PTPN1 (Tyrosine-protein phosphatase non-receptor type), Sus scrofa

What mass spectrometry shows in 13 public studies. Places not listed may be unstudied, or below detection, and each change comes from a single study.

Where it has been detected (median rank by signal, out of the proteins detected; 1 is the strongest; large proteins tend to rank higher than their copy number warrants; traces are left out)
* peripheral blood mononuclear cells [rank 510 of 2800 (1 study)]
* endometrium [rank 1400 of 5100 (1 study)]
* stomach fundus [rank 1200 of 2400 (1 study)]
* granulosa cells [rank 1600 of 4300 (1 study)]
* lung [rank 2100 of 6100 (1 study)]
* pancreatic ductal organoids [rank 2500 of 8300 (1 study)]
* lung [rank 1900 of 4600 (1 study)]
* cecum [rank 2000 of 3500 (1 study)]
* liver [rank 2600 of 5600 (1 study)]
* distal colon [rank 2000 of 3200 (1 study)]
* pituitary gland [rank 2900 of 6400 (1 study)]
* anterior pituitary cells [rank 2900 of 6400 (1 study)]
* left ventricle [rank 2800 of 5000 (1 study)]
* right atrium [rank 3000 of 5200 (1 study)]
* right ventricle [rank 3100 of 5000 (1 study)]
* pancreas [rank 3600 of 6500 (2 studies, 2700 to 4500)]
* left atrium [rank 3200 of 5200 (1 study)]